Title: manB – Phosphoglucomutase/phosphomannomutase in Methanococcus maripaludis

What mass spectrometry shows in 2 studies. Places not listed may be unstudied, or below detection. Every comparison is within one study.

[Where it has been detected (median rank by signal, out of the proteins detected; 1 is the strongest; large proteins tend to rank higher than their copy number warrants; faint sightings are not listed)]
* cultured cells; rank 630 of 1200 (2 studies, 470 to 790)

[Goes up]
* HR2 coculture sample 300 vs ancestral coculture — syntrophic coculture of Methanococcus maripaludis and Desulfovibrio vulgaris — 7.7× (n=5)
* HR2 coculture sample 1000 vs ancestral coculture — syntrophic coculture of Methanococcus maripaludis and Desulfovibrio vulgaris — 11× (n=5)